5-Dodecenoic acid

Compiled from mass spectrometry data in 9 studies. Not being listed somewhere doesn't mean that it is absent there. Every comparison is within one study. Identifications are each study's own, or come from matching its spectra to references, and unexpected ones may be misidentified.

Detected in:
blood plasma (Homo sapiens) [2 studies]
head (Drosophila melanogaster) [1 study]
feces (Homo sapiens) [1 study]
xenograft tumor (Homo sapiens with Mus musculus) [1 study]
blood serum (Homo sapiens) [1 study]
saliva (Homo sapiens) [1 study]
urine (Homo sapiens) [1 study]
feces (microbial community with Homo sapiens) [1 study]

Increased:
stool of healthy adult volunteers; exclusive enteral nutrition diet vs omnivore diet: 3.2-fold (n=10)

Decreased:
biofilms of Escherichia coli grown for 72 h in CFA medium; 0.25% MgSO4 vs 0.01% MgSO4: 1.8-fold (n=5)
stool of healthy adult volunteers; vegan diet vs omnivore diet: 2.3-fold (n=8)